Heat shock protein 86 family protein (PF3D7_0708500), Plasmodium falciparum

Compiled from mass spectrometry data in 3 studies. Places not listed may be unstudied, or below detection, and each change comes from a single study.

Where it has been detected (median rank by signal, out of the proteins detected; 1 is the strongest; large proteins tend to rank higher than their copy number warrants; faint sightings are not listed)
gametocytes; no. 1700 of 4300 (1 study)
cultured cells; no. 2000 of 3800 (2 studies, 1700 to 2300)
asexual blood stage (Plasmodium falciparum with Homo sapiens); no. 2700 of 5900 (1 study)